== Mus musculus Golgi-resident adenosine 3',5'-bisphosphate 3'-phosphatase (Bpnt2) [Q80V26] ==

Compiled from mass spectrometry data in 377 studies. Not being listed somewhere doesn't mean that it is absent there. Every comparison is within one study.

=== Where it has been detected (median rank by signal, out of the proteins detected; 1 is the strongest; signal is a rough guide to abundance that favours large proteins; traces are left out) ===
  MIN6 cells — #550 of 5600 (2 studies, 440 to 670)
  cortical astrocytes — #830 of 6500 (1 study)
  primary neurons — #990 of 9200 (1 study)
  cerebrospinal fluid — #420 of 1500 (6 studies, 180 to 790)
  colon epithelium (Mus musculus with Citrobacter rodentium) — #890 of 6300 (1 study)
  intestinal crypt (Paneth cell-enriched) — #360 of 1000 (1 study)
  astrocytes — #1100 of 6800 (2 studies, 600 to 1600)
  CLU177 cells — #860 of 4100 (1 study)
  sperm — #950 of 4700 (2 studies, 570 to 1300)
  forebrain excitatory neurons — #960 of 4700 (1 study)
  pancreatic islets — #1200 of 7200 (4 studies, 890 to 1600)
  calvarial osteoblasts — #1000 of 4800 (1 study)
  pancreatic epithelial cells — #1100 of 5400 (1 study)
  intestinal epithelial cells — #1300 of 7300 (1 study)
  nucleus pulposus — #1100 of 4300 (1 study)
  cardiac outflow tract — #1300 of 6200 (1 study)
  spinal cord neural stem cells — #1300 of 5400 (1 study)
  B16-F10 cells — #1500 of 7400 (1 study)
  cortical cultures — #1200 of 4200 (1 study)
  fibroblasts — #1600 of 7900 (1 study)
  NSC-34 cells — #1500 of 6300 (1 study)
  cortical neurons (Mus musculus with West Nile virus) — #1300 of 4800 (1 study)
  Y1 cells — #1100 of 3400 (1 study)
  granulosa cells — #1100 of 3200 (1 study)
  colon epithelial cells — #1400 of 4700 (5 studies, 540 to 2500)
  Paneth cells (Mus musculus with Salmonella enterica) — #1300 of 4600 (1 study)
  blood plasma — #810 of 1600 (2 studies, 330 to 1300)
  cortical cultures (Mus musculus with Human alphaherpesvirus 1) — #1300 of 4100 (1 study)
  B16 cells — #1500 of 5600 (1 study)
  Paneth cells — #1400 of 4600 (1 study)
  sublingual gland — #1300 of 3900 (1 study)
  tenocytes — #1600 of 6200 (1 study)
  soleus muscle — #1500 of 4900 (4 studies, 1300 to 3300)
  brain endothelial cells — #1500 of 4900 (4 studies, 1300 to 1700)
  pancreas — #1800 of 7400 (2 studies, 1700 to 1900)
  tendon — #1300 of 3600 (1 study)
  hepatoma cells — #2000 of 8600 (1 study)
  cortical projection neurons — #820 of 1400 (1 study)
  cultured hippocampal neurons — #1500 of 4400 (1 study)
  gastric epithelial cells — #1500 of 4400 (1 study)
  dorsal root ganglion — #2000 of 7900 (3 studies, 1500 to 2100)
  embryonic cerebral cortex — #1800 of 6200 (2 studies, 1200 to 2400)
  muscle-tendon junction — #1300 of 3400 (1 study)
  submandibular gland — #1400 of 3900 (1 study)
  intestinal crypts — #1400 of 3800 (2 studies, 890 to 1900)
  C2C12 myotubes — #1600 of 4700 (2 studies, 1300 to 1900)
  Purkinje cells — #1200 of 2600 (1 study)
  pericytes — #1700 of 5000 (1 study)
  Hepa 1-6 cells — #2100 of 7800 (1 study)
  mIMCD3 cells — #1800 of 5400 (1 study)
  forebrain — #2100 of 7600 (1 study)
  lung fibroblasts — #2100 of 7100 (1 study)
  tibialis anterior muscle — #1100 of 2000 (3 studies, 430 to 1500)
  C2C12 cells — #2100 of 7200 (1 study)
  embryo head — #2200 of 7400 (1 study)
  cortical neurons — #2000 of 6000 (5 studies, 1900 to 2300)
  NIH-3T3 cells — #1900 of 5500 (4 studies, 1500 to 2500)
  hippocampal CA pyramidal cell layer — #1600 of 3800 (1 study)
  paw skin — #2200 of 6900 (2 studies, 2100 to 2200)
  inhibitory forebrain neurons — #1600 of 3800 (1 study)
  small intestine epithelium — #1700 of 4200 (2 studies, 990 to 2400)
  quadriceps muscle — #1700 of 4200 (2 studies, 1400 to 1900)
  urine — #1200 of 2000 (1 study)
  muscle stem cells — #2000 of 5900 (2 studies, 1700 to 2400)
  fetal liver HSPCs — #1500 of 3300 (1 study)
  heart left ventricle — #1900 of 5000 (3 studies, 1400 to 2700)
  hematopoietic progenitor cells — #2200 of 6600 (1 study)
  Neuro-2a cells — #2300 of 7200 (2 studies, 1800 to 2800)
  thalamus — #2600 of 8800 (1 study)
  gastrocnemius muscle — #1600 of 3400 (5 studies, 1100 to 1900)
  posterior presomitic mesoderm — #2400 of 7400 (1 study)
  neural stem cells — #1800 of 4000 (3 studies, 1600 to 2100)
  jejunum — #2500 of 7600 (2 studies, 1400 to 3600)
  embryonic fibroblasts — #2300 of 6500 (18 studies, middle half 1800 to 2700)
  Th17 cells — #2200 of 6000 (1 study)
  skeletal muscle — #1600 of 3200 (13 studies, middle half 1400 to 1900)
  muscle satellite cells — #1500 of 2700 (1 study)
  spinal cord — #2100 of 5300 (2 studies, 1700 to 2600)
  distal colon — #2300 of 6000 (1 study)
  bEnd.3 cells — #2100 of 5300 (2 studies, 2100 to 2200)
  proximal colon — #2300 of 5900 (1 study)
  somites — #2600 of 7500 (1 study)
  pancreatic cancer cells — #2500 of 7100 (1 study)
  superior mesenteric artery — #1500 of 2400 (1 study)
  lung tumor — #2300 of 5500 (1 study)
  anterior presomitic mesoderm — #2700 of 7500 (1 study)
  thoracic aorta — #2700 of 7900 (1 study)
  intestine — #2800 of 7800 (2 studies, 2700 to 2900)
  podocytes — #2700 of 7400 (1 study)
  cortex — #2600 of 6700 (1 study)
  MEF cells — #2300 of 5100 (1 study)
  brainstem — #1800 of 3300 (1 study)
  neural retina — #2500 of 6200 (2 studies, 1600 to 3400)
  ileum — #2500 of 6100 (1 study)
  Hoxb8-derived neutrophils — #2000 of 3900 (1 study)
  CGR8 cells — #2600 of 6000 (1 study)
  muscle — #2000 of 3500 (2 studies, 1600 to 2300)
  gastruloids — #2200 of 4400 (1 study)
  spinal cord stem cell cultures — #2300 of 4900 (1 study)
  pancreatic cancer organoids — #2400 of 5100 (1 study)
  skin fibroblasts — #2500 of 5400 (1 study)
  spinal cord macrophages — #3100 of 8400 (1 study)
  neuroblastoma tumor — #3100 of 8200 (2 studies, 2000 to 4200)
  ovary — #2800 of 6900 (2 studies, 2800 to 2900)
  RAW264.7 cells — #2500 of 5500 (2 studies, 1500 to 3600)
  3T3-L1 adipocytes — #1900 of 3000 (1 study)
  stomach — #3000 of 7700 (3 studies, 2600 to 3900)
  small intestine — #2900 of 6900 (1 study)
  round spermatids — #2700 of 6100 (2 studies, 2200 to 3200)
  cancer-associated fibroblasts — #2600 of 5500 (1 study)
  MH22a cells — #2800 of 6300 (1 study)
  cerebral cortex — #2900 of 6800 (6 studies, 1700 to 4500)
  IMG microglial cells — #3100 of 7700 (2 studies, 2100 to 4200)
  kidney tubules — #2800 of 6100 (2 studies, 2200 to 3400)
  rectus femoris muscle — #1900 of 2700 (1 study)
  embryonic stem cells — #2800 of 5900 (14 studies, middle half 2600 to 3500)
  pluripotent stem cells — #3100 of 7000 (1 study)
  cerebellum — #2900 of 6300 (6 studies, 1700 to 4100)
  cortical thymic epithelial cells — #2000 of 2900 (1 study)
  testis — #3000 of 6600 (6 studies, 790 to 5300)
  hypothalamus — #3000 of 6700 (4 studies, 2500 to 3600)
  primary myoblasts — #2600 of 5000 (2 studies, 2600 to 2700)
  sciatic nerve — #3100 of 6700 (4 studies, 1800 to 3800)
  GT1-7 cells — #2300 of 3700 (1 study)
  subcutaneous white adipose tissue — #3100 of 6900 (2 studies, 2200 to 4100)
  N9 microglia — #3000 of 6300 (1 study)
  lung — #3500 of 8400 (5 studies, 2800 to 4700)
  colon — #2700 of 4800 (7 studies, 1600 to 3700)
  cortico-hippocampal neurons — #2400 of 3800 (1 study)
  dentate gyrus granule cell layer — #2400 of 3700 (1 study)
  lens — #2200 of 3200 (1 study)
  hippocampus — #3200 of 6600 (13 studies, middle half 3000 to 3500)
  gonadal white adipocytes — #3400 of 7600 (1 study)
  hepatocytes — #3300 of 7100 (2 studies, 2800 to 3800)
  head — #3000 of 5800 (1 study)
  macrophages — #2900 of 5500 (2 studies, 2400 to 3500)
  kidney — #3200 of 6600 (12 studies, middle half 2900 to 3700)
  BV-2 cells — #3600 of 8100 (1 study)
  diaphragm — #3100 of 6100 (1 study)
  neocortex — #2900 of 5100 (1 study)
  hippocampal neurons — #3400 of 7300 (2 studies, 2900 to 4000)
  glomerular endothelial cells — #2600 of 4000 (1 study)
  embryo — #3100 of 5700 (1 study)
  brain — #3200 of 6000 (22 studies, middle half 2600 to 3600)
  retina — #3200 of 6100 (5 studies, 2800 to 3700)
  γδT17 cells — #3200 of 6100 (1 study)
  retinal progenitor cells — #2800 of 4700 (1 study)
  primary hepatocytes — #2900 of 4900 (2 studies, 2700 to 3000)
  heart — #3000 of 5200 (8 studies, middle half 2700 to 3200)
  circle of Willis — #2600 of 4000 (1 study)
  brown adipose tissue — #3200 of 6000 (5 studies, 2600 to 4000)
  microglia — #3200 of 6100 (6 studies, 1600 to 3700)
  bone marrow-derived macrophages — #3300 of 6300 (5 studies, 2600 to 4400)
  aorta — #2900 of 4800 (1 study)
  J774A.1 cells — #3300 of 5900 (1 study)
  lymph node T cells — #3600 of 7000 (1 study)
  large intestine — #3700 of 7300 (1 study)
  cortical GFP-negative cells — #3000 of 4700 (1 study)
  cardiomyocytes — #3300 of 5800 (2 studies, 2800 to 3800)
  prefrontal cortex — #3500 of 6300 (2 studies, 2900 to 4000)
  liver — #3400 of 6000 (31 studies, middle half 3000 to 3900)
  spermatocytes — #3700 of 7000 (1 study)
  striatum — #3900 of 7800 (3 studies, 3000 to 4000)
  immortalized bone marrow-derived macrophages — #3500 of 6300 (1 study)
  B cells — #3800 of 7500 (1 study)
  Hoxb8 progenitor cells — #3100 of 4800 (1 study)
  epididymal white adipose tissue — #3300 of 5500 (4 studies, 1600 to 4000)
  blood myeloid cells — #3500 of 6000 (1 study)
  blood progenitor cells — #4100 of 8300 (1 study)
  subcutaneous adipose tissue — #4300 of 8700 (1 study)
  T cells — #3800 of 6800 (2 studies, 3200 to 4400)
  iKras PDAC cells — #3400 of 5100 (1 study)
  spermatogonia — #4100 of 7300 (1 study)
  LM3 cells — #3600 of 5800 (1 study)
  intestinal organoids — #3500 of 5300 (2 studies, 3000 to 4000)
  left atrium — #3500 of 5300 (2 studies, 3400 to 3600)
  visceral adipose tissue — #4500 of 8700 (1 study)
  immortalized macrophages — #3400 of 4900 (1 study)
  glomeruli — #4800 of 9700 (1 study)
  right atrium — #3700 of 5500 (2 studies, 3600 to 3700)
  BMA3.1A7 cells — #3700 of 5500 (1 study)
  preosteoclasts — #3700 of 5600 (1 study)
  spleen — #4600 of 8200 (4 studies, 4200 to 4700)
  glomerulus — #4000 of 6200 (2 studies, 2300 to 5800)
  cultured microglia — #4300 of 7000 (1 study)
  AML cells — #3900 of 5600 (1 study)
  thymus — #4600 of 7900 (2 studies, 3700 to 5500)
  mast cells — #4200 of 6600 (1 study)
  CD8+ T cells — #4400 of 6800 (7 studies, 2700 to 4800)
  forearm bone — #4500 of 6400 (1 study)
  cytotoxic T cells — #4600 of 6800 (2 studies, 4500 to 4700)
  bone marrow inflammatory monocytes — #4700 of 6700 (1 study)
  CD4+ T cells — #4900 of 7400 (3 studies, 4100 to 4900)
  kidney glomerulus — #5700 of 8800 (1 study)

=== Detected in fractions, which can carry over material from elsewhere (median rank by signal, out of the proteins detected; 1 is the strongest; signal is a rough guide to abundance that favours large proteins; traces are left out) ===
  blood serum, LDL — #120 of 400 (1 study)
  small intestinal epithelial cells, membranes — #550 of 6400 (1 study)
  bone marrow, membranes — #1300 of 8500 (1 study)
  embryonic fibroblasts, membranes — #890 of 3700 (1 study)
  cortical cultures, culture medium (Mus musculus with Human alphaherpesvirus 1) — #770 of 2600 (1 study)
  brown adipocytes, mitochondria — #890 of 3200 (1 study)
  mesothelial cells, membranes — #1200 of 6000 (1 study)
  brain microvessels, microvascular fragments — #2100 of 9100 (1 study)
  C2C12 cells, cytoplasm — #2000 of 6900 (1 study)

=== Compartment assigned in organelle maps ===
  Golgi apparatus — kidney
  golgi apparatus — tibialis anterior muscle
  endoplasmic reticulum and golgi apparatus — E14TG2a cells

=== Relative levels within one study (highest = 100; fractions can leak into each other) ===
  intestinal crypt (Paneth cell-enriched) 100, intestinal villus 8, intestinal smooth muscle 6
  dorsal root ganglion 100, paw skin 87, dorsal spinal cord 42, sciatic nerve 39
  fractions of 4T1 cells: motile vesicles 100, 2800 g pellet 98, small extracellular vesicles 29, blebbisomes 25, down to large extracellular vesicles 19

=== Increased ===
  adipocyte-derived extracellular vesicles from epididymal white adipose tissue of male C57BL/6J mice, isolated by size-exclusion chromatography; obese vs lean mice, SEC-isolated AdEVs: 2.1x (n=4)
  primary B cells from mouse lymph nodes; activated vs naive: 3.3x (n=3)
  CD19+ B cells sorted from lymph nodes of adult C57BL/6 mice; LPS and IL-4 (24 h) vs naive: 1.9x (n=3)
  B cells purified from lymph nodes of adult C57BL/6 mice; anti-CD40 (40 h) vs naive: 2.1x (n=3)
  B cells purified from lymph nodes of adult C57BL/6 mice; anti-CD40 + IL-4 (40 h) vs naive: 6.1x (n=3)
  B cells purified from lymph nodes of adult C57BL/6 mice; anti-IgM (40 h) vs naive: 3.5x (n=3)
  B cells purified from lymph nodes of adult C57BL/6 mice; anti-IgM + anti-CD40 (40 h) vs naive: 3.5x (n=3); this study has 2 more such comparisons
  brown adipose tissue of mice; Emc3 knockout vs floxed control: 1.6x (n=3)
  CD8+ T cells from wild-type mice; CD3/CD28 stimulation for 48 h vs not stimulated, Foxk1 knockout: 1.7x (n=4)
  mouse embryonic fibroblasts and early iPSC colonies during reprogramming with Yamanaka factors; CYLD-deficient vs wild-type, day 4 of reprogramming: 1.6x (n=3)
  46C mouse embryonic stem cells; 2i + LIF medium vs serum + LIF medium: 1.6x (n=2)
  mouse CCE embryonic stem cells; Lsd1 knockout vs wild type: 1.5x (n=4)
  mouse embryonic stem cell-derived gastruloids; 120 h vs 0 h: 1.7x (n=3)
  hearts of mice; AAV wild-type Rbm20 vs PBS, in wild-type mice: 1.4x (n=4)
  neutrophils differentiated from mouse Hoxb8 cells for 4 days vs mouse Hoxb8 cell-derived progenitors, before differentiation; day 4 neutrophils vs day 0 progenitors, control cells: 2.3x (n=3)
  mitochondria isolated from liver of adult C3H/HeJ mice; DEN-induced tumor vs saline-treated liver: 3.5x (n=8)
  mitochondria isolated from liver of adult C3H/HeJ mice; DEN-induced tumor vs nontumor tissue of DEN-treated mice: 3.4x (n=9)
  liver of male C57BL/6 mice; CCl4 vs olive oil control: 1.4x (n=3)
  livers of adult female mice after 24 h fasting; hepatocyte Tsc1 knockout with RagA GTP vs wild type: 1.3x (n=4)
  cytoplasmic fraction of livers from 3-month-old C57BL/6 mice; hepatocyte-specific Atg7 knockout vs control: 2.5x
  cytoplasmic fraction of livers from 3-month-old C57BL/6 mice; hepatocyte Atg7 knockout with p62 S351A vs control: 2.5x
  lung tissue of mice; bleomycin vs saline, in Vcan heterozygous mice: 1.8x (n=3)
  cultured primary mouse mast cells; IgE and IL-4 vs untreated: 1.6x (n=4)
  cultured primary mouse mast cells; IL-4 and IL-33 vs untreated: 1.5x (n=4)
  cultured primary mouse mast cells; IgE, IL-4 and IL-33 vs untreated: 1.9x (n=4)
  matrix vesicles isolated from extracellular matrix of MC3T3-E1 mouse osteoblast cultures; day 21 vs day 7 of osteogenic differentiation: 2x (n=3)
  islets of Langerhans from young adult mice; beta-cell Atg7 knockout vs littermate control: 1.7x (n=3)
  primary hepatocytes isolated from liver of adult male C57BL/6NTac mice and 2D-cultured vs liver of adult male C57BL/6NTac mice; 24 h 2D culture of primary hepatocytes vs whole liver: quantified only in Cultured 24 h (n=8)
  phagosomes isolated from RAW264.7 mouse macrophages; IFN-γ activation vs resting: quantified only in IFN-γ (n=3)
  sorted male germ cells from mouse testis; zygotene vs leptotene spermatocytes: 2.2x (n=3)
  murine T cells; hypoxia vs normoxia, wild type: 1.9x (n=4)
  24 h urine collections from adult LRP2(fl/fl);apoE-Cre mice; proximal tubule megalin deletion vs Cre-negative control, before cardiac arrest and CPR: 4.7x (n=2)

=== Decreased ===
  primary B cells from mouse lymph nodes; MYCi361 vs untreated, both activated: 3.5x (n=3)
  splenic CD23+ B cells from mice, purified and stimulated in vitro; TLR9 ligand added vs none, in wild-type B cells stimulated with anti-IgM and anti-CD40: 1.9x (n=4)
  splenic CD23+ B cells from mice, purified and stimulated in vitro; TLR9 ligand added vs none, in Rock1 knockout B cells stimulated with anti-IgM and anti-CD40: 1.9x (n=4)
  brain of C57BL/6J mice; 4 weeks vs 1 week of age: 1.9x (n=9)
  mouse embryonic stem cells (E14TG2a) differentiated towards epiblast-like cells; 48 h of epiblast-like cell induction vs untreated: 1.7x (n=4)
  mouse embryonic stem cells (E14TG2a) differentiated towards epiblast-like cells; 72 h of epiblast-like cell induction vs untreated: 1.5x (n=4)
  mouse CCE embryonic stem cells; wild-type LSD1 rescue vs Lsd1 knockout: 1.4x (n=4)
  epiblast-like cells differentiated for 48 h from mouse J1 embryonic stem cells vs naive mouse J1 embryonic stem cells cultured in 2i/LIF; epiblast-like cells (48 h differentiation) vs naive embryonic stem cells, both wild type: 2.4x (n=3)
  gastrocnemius muscle of adult male mice; COX10 knockout vs wild type: 2.5x (n=3)
  NP-40 soluble fraction of left ventricles of 14-17 week old mice; Rbm20 P635L knock-in vs wild type: 1.4x (n=6)
  NP-40 soluble fraction of left ventricles of 14-17 week old mice; Rbm20 R636Q knock-in vs wild type: 1.4x (n=6)
  mini-gut organoids grown from mouse Lgr5+ intestinal stem cells in Matrigel; differentiated enterocyte-like state (Wnt inhibition with IWP-2) vs crypt-like state (Wnt stimulation with CHIR99021): 1.5x (n=3)
  kidney of C57BL/6J mice; 4 weeks vs 1 week of age: 1.6x (n=10)
  liver of male C57BL/6 mice; NPLC0393 vs no NPLC0393, both with CCl4: 1.3x (n=3)
  mouse macrophages in culture; Neisseria OMVs (50 µg/mL, 24 h) vs PBS: 1.8x (n=3)
  SILAC heavy-labelled mouse MIN6 insulinoma cells; lean-mouse adipocyte EVs (SEC) vs vehicle: 1.7x (n=4)
  SILAC heavy-labelled mouse MIN6 insulinoma cells; lean-mouse adipocyte EVs (ultracentrifugation) vs vehicle: 2x (n=4)
  SILAC heavy-labelled mouse MIN6 insulinoma cells; obese-mouse adipocyte EVs (ultracentrifugation) vs vehicle: 1.8x (n=4)
  oocytes isolated from mouse ovaries; postnatal day 5 vs day 2: 5.2x (n=6)
  sciatic nerve of C57BL/6J mice; 14-week-old vs 4-week-old females: 1.5x (n=3)
  testes of adult mice; Mov10l1 conditional knockout vs littermate control: 1.6x (n=5)

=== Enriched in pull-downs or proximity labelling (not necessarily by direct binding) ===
  lysosome immunoprecipitates from liver of adult mice; LysoTag (L+) lysosome IP vs control (L-) IP: 41x (n=3)

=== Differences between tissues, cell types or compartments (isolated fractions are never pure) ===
  extracellular vesicles from mouse 4T1 breast cancer cells; MoVes vs small EVs: 3.9x higher (n=3)
  extracellular vesicles from mouse 4T1 breast cancer cells; MoVes vs large EVs: 4.4x higher (n=3)
  Mus musculus; isolated brain endothelial cells vs full brain tissue: 4.2x higher (n=4)
  Mus musculus; GFP-positive interneurons vs GFP-negative cells, both from sham mice: 3.3x higher (n=6)
  Mus musculus; GFP-positive interneurons vs GFP-negative cells, both sham: 1.8x higher (n=6)
  Mus musculus; dorsal spinal cord vs dorsal root ganglia: 2.4x lower (n=6)
  FACS-sorted cells from mouse embryonic stem cell-derived gastruloids; BFP-positive vs reporter-negative cells: 1.9x lower (n=3)
  laser-capture microdissected regions of mouse small intestine; crypt region (Paneth cell-enriched) vs villi: 12x higher (n=3)
  laser-capture microdissected regions of mouse small intestine; crypt region (Paneth cell-enriched) vs smooth muscle: 18x higher (n=3)
  Mus musculus; liver vs brain: 1.4x lower (n=2)
  Mus musculus; podocytes vs endothelial cells: quantified only in endothelial (n=5)